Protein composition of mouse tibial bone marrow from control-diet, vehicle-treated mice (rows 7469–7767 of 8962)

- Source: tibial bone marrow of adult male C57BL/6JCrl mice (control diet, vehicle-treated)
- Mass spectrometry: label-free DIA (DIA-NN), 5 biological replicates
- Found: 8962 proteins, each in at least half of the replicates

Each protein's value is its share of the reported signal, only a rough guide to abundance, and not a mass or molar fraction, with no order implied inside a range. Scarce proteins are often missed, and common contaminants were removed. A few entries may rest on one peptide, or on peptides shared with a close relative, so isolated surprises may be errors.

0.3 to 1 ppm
gene	accession
2410002F23Rik	Q3TE80
4930438A08Rik	Q5SPH3
Abcb1b	P06795
Abcd4	O89016
Abhd13	Q80UX8
Adarb1	Q91ZS8
Agtpbp1	Q641K1
Ahdc1	Q6PAL7
Als2cl	Q60I26
Ambra1	A2AH22
Anapc10	Q8K2H6
Ankh	Q9JHZ2
Ankrd10	Q99LW0
Apba3	O88888
Apbb2	E9PWH3
Apol8	A2VDH7
Appbp2	Q9DAX9
Arhgap12	Q8C0D4
Arhgef10l	A2AWP8
Arhgef40	Q3UPH7
Arl14ep	Q8BIX3
Arnt	P53762
Art4	Q9CRA0
Atp1a4	Q9WV27
Atrn	Q9WU60
Azi2	Q9QYP6
B3gnt8	Q8R3I9
Baz2b	A2AUY4
C1ra	Q8CG16
C2cd2	E9Q3C1
C2cd2l	Q80X80
C9orf72	Q6DFW0
Calcrl	Q9R1W5
Caskin2	Q8VHK1
Cass4	Q08EC4
Cbx4	O55187
Ccdc125	Q5U465
Ccdc77	Q9CZH8
Ccsap	Q8QZT2
Cd72	P21855
Cd8b	P10300
Cebpzos	Q8BTE5
Cetn3	O35648
Chchd1	Q9CQA6
Chfr	Q810L3
Chml	Q9QZD5
Chst11	Q9JME2
Churc1	Q6DG52
Cisd3	B1AR13
Clasrp	Q8CFC7
Clcn2	Q9R0A1
Clk1	P22518
Cnnm2	Q3TWN3
Cnot4	Q8BT14
Coro6	Q920M5
Crlf2	Q8CII9
Crybg1	A0A0G2JG52
Csnk1g1	Q8BTH8
Cul7	Q8VE73
Custos	Q3UY34
Cxxc5	Q91WA4
D030056L22Rik	Q3U2A5
Dalrd3	Q6PJN8
Dclk1	Q9JLM8
Dcun1d3	Q8K0V2
Ddx11	Q6AXC6
Decr2	Q9WV68
Def8	Q99J78
Diras2	Q5PR73
Dop1a	Q8BL99
Dpy19l3	Q71B07
Edem2	Q8BJT9
Eef1akmt4	P0DPE0
Efnb1	P52795
Elac1	Q8VEB6
Elk3	P41971
Elovl1	Q9JLJ5
Enpp5	Q9EQG7
Epn2	Q8CHU3
Epsti1	Q8VDI1
Espl1	P60330
Ess2	O70279
Fam118b	Q8C569
Fam120b	Q6RI63
Fam234a	Q8C0Z1
Fam234b	Q8BYI8
Fastkd5	Q7TMV3
Fbn2	Q61555
Fbxo46	Q8BG80
Fbxo5	Q7TSG3
Fem1aa	Q9Z2G1
Fitm2	P59266
Foxm1	O08696
Fra10ac1	Q8BP78
Frmd4b	Q920B0
Gemin6	Q9CX53
Gfi1	P70338
Gid4	Q9CPY6
Glcci1	Q8K3I9
Glt8d1	Q6NSU3
Gm56451	A0A338P6I9
Gpc6	Q9R087
Gpn3	Q9D3W4
Gulp1	Q8K2A1
H2-M3	Q31093
H2-T15	A7VMS2
H2bc9/H2bc4	Q64478
Hdhd3	Q9CYW4
Hps4	Q99KG7
Hs2st1	Q8R3H7
Hsh2d	Q6VYH9
Icmt	Q9EQK7
Idnk	Q8R0J8
Ids	Q08890
Ifrd1	P19182
Ift25	Q9D6H2
Igfbp4	P47879
Igkv2-109	A0A075B5K6
Igkv2-137	A0A0B4J1H6
Igkv4-61	A0A075B5M2
Igkv5-48	P01642
Il1rl1	P14719
Il4i1	O09046
Ints15	Q8BGA7
Ipo13	Q8K0C1
Irf7	P70434
Irs2	P81122
Itga9	B8JK39
Jakmip1	Q8BVL9
Kansl3	A2RSY1
Kbtbd4	Q8R179
Kcna3	P16390
Kdm2b	Q6P1G2
Klc2	D3YXZ3
Klhl12	Q8BZM0
Klhl14	Q69ZK5
Klra2	E9Q433
Kmt2a	P55200
Lats1	Q8BYR2
Lpl	P11152
Lrrc1	Q80VQ1
Lrsam1	Q80ZI6
Map3k15	A2AQW0
Masp1	P98064
Med11	Q9D8C6
Micall1	Q8BGT6
Mns1	Q61884
Mpdz	Q8VBX6
Mrm3	Q5ND52
Mthfsd	Q3URQ7
Mtres1	Q9CQF4
Mtrf1l	Q8BJU9
Mvk	Q9R008
Myo10	F8VQB6
Mypn	Q5DTJ9
Nat9	Q3UG98
Ncoa6	Q5XJV5
Ndst2	P52850
Nfix	P70257
Nfxl1	E9Q8I7
Nherf2	Q9JHL1
Nipa1	Q8BHK1
Nprl3	Q8VIJ8
Nradd	Q8CJ26
Nrros	Q8BMT4
Ntaq1	Q80WB5
P01675	P01675
P33monox	Q9DBN4
Pabir1	Q9DB52
Pagr1a	Q99L02
Pcgf5	Q3UK78
Pcnx3	Q8VI59
Pdss2	Q33DR3
Pex13	Q9D0K1
Pex26	Q8BGI5
Pid1	Q3UBG2
Pigw	Q8C398
Pigx	Q99LV7
Pilra	Q2YFS3
Pinx1	Q9CZX5
Pkmyt1	Q9ESG9
Plau	P06869
Plekhg3	Q4VAC9
Polr3e	Q9CZT4
Pomgnt2	Q8BW41
Prepl	Q8C167
Prnp	P04925
Proser1	Q5PRE5
Proser2	Q8C5R2
Proz	Q9CQW3
Psrc1	Q9D0P7
Ptcd1	Q8C2E4
Ptpn22	P29352
Pwwp3a	Q6DID5
Q149G0	Q149G0
Q3TTL0	Q3TTL0
Q5XFZ0	Q5XFZ0
Q9D9H8	Q9D9H8
Rad1	Q9QWZ1
Rangrf	Q9JIB0
Rcbtb1	A0A0R4J025
Rcor3	A0A0A6YWP7
Rgl1	Q60695
Rhbdf2	Q80WQ6
Ric1	Q69ZJ7
Rin2	Q9D684
Ring1	O35730
Rinl	Q80UW3
Rit1	P70426
Rlim	Q9WTV7
Rsl24d1	Q99L28
Rspry1	Q8BVR6
Rubcn	D3Z7B1
S100a16	Q9D708
Sash1	P59808
Scamp5	Q9JKD3
Secisbp2	Q3U1C4
Selenom	Q8VHC3
Sgca	P82350
Shkbp1	Q6P7W2
Shq1	Q7TMX5
Sipa1l3	G3X9J0
Sirt5	Q8K2C6
Skp2	Q9Z0Z3
Slc20a2	Q80UP8
Slc22a4	Q9Z306
Slc25a53	A2AF28
Slc26a2	Q62273
Slc30a6	Q8BJM5
Slc30a9	Q5IRJ6
Slc35b1	P97858
Slc36a4	Q8CH36
Slc38a2	Q8CFE6
Slc4a7	Q8BTY2
Slc7a6	Q8BGK6
Slc9a7	Q8BLV3
Snap47	Q8R570
Snx11	Q91WL6
Spata13	Q5DU57
Speg	Q62407
Srr	Q9QZX7
St14	P56677
St7	Q99M96
Supt3	Q8BVY4
Surf2	P09926
Taf3	Q5HZG4
Tagln3	Q9R1Q8
Tatdn2	B7ZNL9
Tbc1d20	Q9D9I4
Tbc1d25	A1A5B6
Tcf12	Q61286
Tcf20	Q9EPQ8
Tent2	Q91YI6
Tlr4	Q9QUK6
Tlr8	P58682
Tmem175	Q9CXY1
Tmem177	Q8BPE4
Tmem201	A2A8U2
Tmem259	Q8CIV2
Tmlhe	Q91ZE0
Tnfrsf21	Q9EPU5
Tnfsf13b	Q9WU72
Trak2	Q6P9N8
Trappc2b	Q8R3W2
Trim26	Q99PN3
Trim41	Q5NCC3
Trim47	Q8C0E3
Trim59	Q922Y2
Trub1	Q8C0D0
Ttc13	A0A1L1SSC7
Tti2	Q8BGV4
Tubgcp5	Q8BKN5
Txnrd3	Q99MD6
Ugcg	O88693
Ulk1	O70405
Uqcc2	Q9CQY6
Vcf1	A2A6P4
Vmo1	Q5SXG7
Vps13d	B1ART1
Vps54	Q5SPW0
Wdr24	Q8CFJ9
Wdr59	Q8C0M0
Wrap73	Q9JM98
Xrcc4	Q924T3
Xxylt1	Q3U4G3
Zbtb14	Q08376
Zcchc2	Q69ZB8
Zcchc4	Q8BKW4
Zdhhc21	Q9D270
Zfp809	G3X9G7
Zfp84	Q9D654
Zfp91	Q62511
Znf24	Q91VN1
Znf263	Q8CF60
Znf276	Q8CE64
Znf346	Q9R0B7
Znf511	Q6P0X2
Znf654	Q9DAU9
Znf655	Q9CZP3